Prelid3a, PRELI domain containing protein 3A in Mus musculus

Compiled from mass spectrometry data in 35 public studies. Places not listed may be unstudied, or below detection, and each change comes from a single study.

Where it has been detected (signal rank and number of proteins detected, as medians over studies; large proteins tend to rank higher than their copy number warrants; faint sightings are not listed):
* dentate gyrus	#2200 of 4700 (1 study)
* nucleus accumbens	#2800 of 5400 (1 study)
* cortex	#3400 of 6700 (1 study)
* primary neurons	#4000 of 9200 (1 study)
* hippocampal neurons	#3800 of 8000 (1 study)
* brain	#3500 of 6700 (13 studies, middle half 3200 to 4600)
* hippocampus	#3500 of 6400 (8 studies, middle half 3300 to 4100)
* astrocytes	#3700 of 6200 (1 study)
* striatum	#3800 of 6700 (4 studies, 3100 to 5400)
* cerebral cortex	#4100 of 6600 (3 studies, 2200 to 4200)
* prefrontal cortex	#4200 of 6300 (2 studies, 4000 to 4500)